PE 44:1

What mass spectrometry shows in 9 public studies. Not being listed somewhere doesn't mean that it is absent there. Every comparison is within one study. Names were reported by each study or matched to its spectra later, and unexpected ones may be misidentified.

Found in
* sciatic nerve (Mus musculus) — 3 studies
* blood plasma (Mus musculus) — 2 studies
* kidney (Mus musculus) — 2 studies
* whole body (Haemonchus contortus) — 1 study
* Huh7 cells (Homo sapiens) — 1 study
* 22Rv1 cells (Homo sapiens) — 1 study
* retina (Mus musculus) — 1 study
* dorsal root ganglion (Mus musculus) — 1 study
* liver (Mus musculus) — 1 study
* distal colon (Rattus norvegicus) — 1 study